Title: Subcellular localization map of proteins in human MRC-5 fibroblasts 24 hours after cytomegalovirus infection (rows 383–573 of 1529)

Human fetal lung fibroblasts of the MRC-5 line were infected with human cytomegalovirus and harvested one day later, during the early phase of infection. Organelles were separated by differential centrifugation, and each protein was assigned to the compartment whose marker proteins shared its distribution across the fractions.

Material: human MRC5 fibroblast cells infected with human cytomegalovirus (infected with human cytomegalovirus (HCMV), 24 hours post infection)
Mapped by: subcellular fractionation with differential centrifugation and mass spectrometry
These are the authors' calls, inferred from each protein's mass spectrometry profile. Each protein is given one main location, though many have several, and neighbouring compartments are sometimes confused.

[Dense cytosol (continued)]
PHGDH (D-3-phosphoglycerate dehydrogenase)
PREP (Prolyl endopeptidase)
PRMT1 (Protein arginine N-methyltransferase 1)
PSMC1 (26S proteasome regulatory subunit 4)
PSMC2 (26S proteasome regulatory subunit 7)
PSMC3 (26S proteasome regulatory subunit 6A)
PSMD1 (26S proteasome non-ATPase regulatory subunit 1)
PSMD11 (26S proteasome non-ATPase regulatory subunit 11)
PSMD12 (26S proteasome non-ATPase regulatory subunit 12)
PSMD14 (26S proteasome non-ATPase regulatory subunit 14)
PSMD2 (26S proteasome non-ATPase regulatory subunit 2)
PSMD3 (26S proteasome non-ATPase regulatory subunit 3)
PSMD4 (26S proteasome non-ATPase regulatory subunit 4)
PSMD5 (26S proteasome non-ATPase regulatory subunit 5)
PSMD6 (26S proteasome non-ATPase regulatory subunit 6)
PSMD8 (26S proteasome non-ATPase regulatory subunit 8)
PTGES3 (Prostaglandin E synthase 3)
RACK1 (Small ribosomal subunit protein RACK1)
RARS1 (Arginine--tRNA ligase, cytoplasmic)
RBBP4 (Histone-binding protein RBBP4) | UniProt's location: nucleus and chromosome
RHEB (GTP-binding protein Rheb)
RIN1 (Ras and Rab interactor 1)
RNH1 (Ribonuclease inhibitor)
RO60 (RNA-binding protein RO60)
RPL10 (Large ribosomal subunit protein uL16)
RPL13 (Large ribosomal subunit protein eL13)
RPL24 (Large ribosomal subunit protein eL24)
RPL28 (Large ribosomal subunit protein eL28)
RPL32 (Large ribosomal subunit protein eL32)
RPL35 (Large ribosomal subunit protein uL29)
RPL37A (Large ribosomal subunit protein eL43)
RPS11 (Small ribosomal subunit protein uS17)
RPS12 (Small ribosomal subunit protein eS12)
RPS13 (Small ribosomal subunit protein uS15)
RPS14 (Small ribosomal subunit protein uS11)
RPS16 (Small ribosomal subunit protein uS9)
RPS2 (Small ribosomal subunit protein uS5)
RPS20 (Small ribosomal subunit protein uS10)
RPS23 (Small ribosomal subunit protein uS12)
RPS24 (Small ribosomal subunit protein eS24)
RPS25 (Small ribosomal subunit protein eS25)
RPS27 (Small ribosomal subunit protein eS27)
RPS3A (Small ribosomal subunit protein eS1)
RPS4X (Small ribosomal subunit protein eS4, X isoform)
RPS6 (Small ribosomal subunit protein eS6)
RPS7 (Small ribosomal subunit protein eS7)
RPS8 (Small ribosomal subunit protein eS8)
RPSA (Small ribosomal subunit protein uS2)
RUVBL2 (RuvB-like 2)
SBDS (Ribosome maturation protein SBDS)
SCRN1 (Secernin-1)
SEC13 (Protein SEC13 homolog)
SEC31A (Protein transport protein Sec31A)
SKIC2 (Superkiller complex protein 2)
SMURF2 (E3 ubiquitin-protein ligase SMURF2)
SND1 (Staphylococcal nuclease domain-containing protein 1)
SNX1 (Sorting nexin-1) | UniProt's location: endosome membrane and Golgi
SNX2 (Sorting nexin-2) | UniProt's location: early endosome membrane and cell projection
SNX6 (Sorting nexin-6)
SRM (Spermidine synthase)
SRP54 (Signal recognition particle subunit SRP54)
SRP72 (Signal recognition particle subunit SRP72)
STAT1 (Signal transducer and activator of transcription 1-alpha/beta)
SYNCRIP (Heterogeneous nuclear ribonucleoprotein Q)
TAF15 (TATA-binding protein-associated factor 2N)
TLN2 (Talin-2)
TNS3 (Tensin-3) | UniProt's location: cell junction and focal adhesion
TRAPPC5 (Trafficking protein particle complex subunit 5) | UniProt's location: Golgi and endoplasmic reticulum
TRIP6 (Thyroid receptor-interacting protein 6)
TUBB3 (Tubulin beta-3 chain)
TUBB4B (Tubulin beta-4B chain)
TUBB6 (Tubulin beta-6 chain)
UBA6 (Ubiquitin-like modifier-activating enzyme 6)
UBE2D3 (Ubiquitin-conjugating enzyme E2 D3) | UniProt's location: cell membrane and endosome membrane
UBR4 (E3 ubiquitin-protein ligase UBR4)
UGDH (UDP-glucose 6-dehydrogenase)
USP5 (Ubiquitin carboxyl-terminal hydrolase 5)
USP9X (Ubiquitin carboxyl-terminal hydrolase 9X)
VPS4B (Vacuolar protein sorting-associated protein 4B) | UniProt's location: late endosome membrane
WASHC5 (WASH complex subunit 5)
YARS1 (Tyrosine--tRNA ligase, cytoplasmic)
ZFYVE1 (Zinc finger FYVE domain-containing protein 1) | UniProt's location: Golgi and endoplasmic reticulum

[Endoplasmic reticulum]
ABHD12 (Lysophosphatidylserine lipase ABHD12)
ABHD16A (Phosphatidylserine lipase ABHD16A)
ACSL3 (Fatty acid CoA ligase Acsl3)
ADAM10 (Disintegrin and metalloproteinase domain-containing protein 10) | UniProt's location: cell membrane and Golgi
ADAMTS1 (A disintegrin and metalloproteinase with thrombospondin motifs 1) | UniProt's location: secreted and extracellular space
ADPGK (ADP-dependent glucokinase) | UniProt's location: secreted
AGPAT3 (1-acyl-sn-glycerol-3-phosphate acyltransferase gamma)
AHSA1 (Activator of 90 kDa heat shock protein ATPase homolog 1)
ALG1 (Chitobiosyldiphosphodolichol beta-mannosyltransferase)
ALG2 (Alpha-1,3/1,6-mannosyltransferase ALG2)
ALG5 (Dolichyl-phosphate beta-glucosyltransferase)
ANGPTL2 (Angiopoietin-related protein 2) | UniProt's location: secreted
ANO10 (Anoctamin-10) | UniProt's location: cell membrane
APMAP (Adipocyte plasma membrane-associated protein)
APOE (Apolipoprotein E) | UniProt's location: secreted and extracellular space
ARL6IP5 (PRA1 family protein 3)
ARL8B (ADP-ribosylation factor-like protein 8B) | UniProt's location: late endosome membrane and lysosome
ASPH (Aspartyl/asparaginyl beta-hydroxylase)
ATL1 (Atlastin-1)
ATL3 (Atlastin-3)
ATP13A1 (Endoplasmic reticulum transmembrane helix translocase)
ATP2A2 (Sarcoplasmic/endoplasmic reticulum calcium ATPase 2)
ATP2C1 (Calcium-transporting ATPase type 2C member 1) | UniProt's location: Golgi
ATP6AP1 (V-type proton ATPase subunit S1)
ATP6AP2 (Renin receptor)
ATP6V0A2 (V-type proton ATPase 116 kDa subunit a 2) | UniProt's location: cell membrane and endosome membrane
AUP1 (Lipid droplet-regulating VLDL assembly factor AUP1)
BCAP29 (B-cell receptor-associated protein 29)
BGN (Biglycan) | UniProt's location: secreted and extracellular space
C1S (Complement C1s subcomponent) | UniProt's location: secreted and cell surface
CALR (Calreticulin)
CANX (Calnexin)
CCDC134 (Coiled-coil domain-containing protein 134)
CCDC47 (PAT complex subunit CCDC47)
CCPG1 (Cell cycle progression protein 1) | UniProt's location: cytoplasmic granule membrane
CDIPT (CDP-diacylglycerol--inositol 3-phosphatidyltransferase)
CERCAM (Inactive glycosyltransferase 25 family member 3)
CERS2 (Ceramide synthase 2)
CES2 (Cocaine esterase)
CHID1 (Chitinase domain-containing protein 1) | UniProt's location: secreted and lysosome
CHPF (Chondroitin sulfate synthase 2) | UniProt's location: Golgi and cytoplasm
CISD2 (CDGSH iron-sulfur domain-containing protein 2)
CLCC1 (Chloride channel CLIC-like protein 1)
CLCN7 (H(+)/Cl(-) exchange transporter 7) | UniProt's location: lysosome
CLPTM1 (Putative lipid scramblase CLPTM1)
CLPTM1L (Lipid scramblase CLPTM1L)
CLU (Clusterin)
CNIH4 (Protein cornichon homolog 4)
CNPY2 (Protein canopy homolog 2)
CNPY3 (Protein canopy homolog 3)
CNPY4 (Protein canopy homolog 4) | UniProt's location: secreted
CNTNAP1 (Contactin-associated protein 1)
COL1A2 (Collagen alpha-2(I) chain) | UniProt's location: secreted and extracellular space
COL4A2 (Collagen alpha-2(IV) chain) | UniProt's location: secreted and extracellular space
COL6A3 (Collagen alpha-3(VI) chain) | UniProt's location: secreted and extracellular space
COLGALT1 (Procollagen galactosyltransferase 1)
COMT (Catechol O-methyltransferase) | UniProt's location: cytoplasm and cell membrane
CPD (Carboxypeptidase D) | UniProt's location: cell membrane
CREG1 (Protein CREG1) | UniProt's location: secreted
CRELD1 (Protein disulfide isomerase CRELD1)
CRELD2 (Protein disulfide isomerase CRELD2)
CRTAP (Cartilage-associated protein) | UniProt's location: secreted and extracellular space
CST3 (Cystatin-C) | UniProt's location: secreted
CTBS (Di-N-acetylchitobiase) | UniProt's location: lysosome
CTHRC1 (Collagen triple helix repeat-containing protein 1) | UniProt's location: secreted and extracellular space
CYB5A (Cytochrome b5)
CYBC1 (Cytochrome b-245 chaperone 1)
CYP20A1 (Cytochrome P450 20A1)
CYP2U1 (Cytochrome P450 2U1)
CYP51A1 (Lanosterol 14-alpha demethylase)
DAD1 (Dolichyl-diphosphooligosaccharide--protein glycosyltransferase subunit DAD1)
DDOST (Dolichyl-diphosphooligosaccharide--protein glycosyltransferase 48 kDa subunit)
DDRGK1 (DDRGK domain-containing protein 1)
DEGS1 (Sphingolipid delta(4)-desaturase DES1)
DHCR24 (Delta(24)-sterol reductase)
DHCR7 (7-dehydrocholesterol reductase)
DHRS7 (Dehydrogenase/reductase SDR family member 7)
DHRS7B (Dehydrogenase/reductase SDR family member 7B)
DKK3 (Dickkopf-related protein 3) | UniProt's location: secreted
DNAJB11 (DnaJ homolog subfamily B member 11)
DNAJB12 (DnaJ homolog subfamily B member 12)
DNAJB14 (DnaJ homolog subfamily B member 14)
DNAJB9 (DnaJ homolog subfamily B member 9)
DNAJC10 (DnaJ homolog subfamily C member 10)
DNAJC16 (DnaJ homolog subfamily C member 16)
DNAJC3 (DnaJ homolog subfamily C member 3)
DPM1 (Dolichol-phosphate mannosyltransferase subunit 1)
DPM3 (Dolichol-phosphate mannosyltransferase subunit 3)
ECM1 (Extracellular matrix protein 1) | UniProt's location: secreted and extracellular space
EDEM3 (ER degradation-enhancing alpha-mannosidase-like protein 3)
EIF3L (Eukaryotic translation initiation factor 3 subunit L) | UniProt's location: cytoplasm
ELMOD2 (ELMO domain-containing protein 2)
EMC10 (ER membrane protein complex subunit 10)
EMC2 (ER membrane protein complex subunit 2)
EMC4 (ER membrane protein complex subunit 4)
EMC8 (ER membrane protein complex subunit 8)
EOGT (EGF domain-specific O-linked N-acetylglucosamine transferase)
EPHX1 (Epoxide hydrolase 1)
ERAP1 (Endoplasmic reticulum aminopeptidase 1)
ERGIC1 (Endoplasmic reticulum-Golgi intermediate compartment protein 1)
ERGIC2 (Endoplasmic reticulum-Golgi intermediate compartment protein 2)
ERGIC3 (Endoplasmic reticulum-Golgi intermediate compartment protein 3)
ERLEC1 (Endoplasmic reticulum lectin 1)
ERLIN1 (Erlin-1)
ERLIN2 (Erlin-2)
ERMP1 (Endoplasmic reticulum metallopeptidase 1)
ERO1A (ERO1-like protein alpha)
ERP29 (Endoplasmic reticulum resident protein 29)
ERP44 (Endoplasmic reticulum resident protein 44)